**Vitis vinifera VIT_09s0002g03250 (Profilin) [A5ASF9]**

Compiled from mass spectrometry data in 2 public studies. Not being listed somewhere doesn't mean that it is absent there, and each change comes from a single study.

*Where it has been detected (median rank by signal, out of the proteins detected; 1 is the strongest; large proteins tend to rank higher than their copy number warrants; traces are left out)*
• leaf petiole (Vitis vinifera with Grapevine red blotch virus)	rank 330 of 4000 (1 study)
• leaf petiole	rank 390 of 3900 (1 study)
• young leaf (Vitis vinifera with Grapevine red blotch virus)	rank 950 of 2400 (1 study)
• berry mesocarp	rank 760 of 1400 (1 study)
• young leaf	rank 1100 of 2400 (1 study)
• leaf (Vitis vinifera with Grapevine red blotch virus)	rank 1200 of 3000 (1 study)
• leaf	rank 1300 of 2900 (1 study)

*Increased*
• veraison vs pre-veraison, in berry mesocarp of Niagara Rosada grapevine: 2.3× (n=3)
• post-veraison vs pre-veraison, in berry mesocarp of Niagara Rosada grapevine: 2.3× (n=3)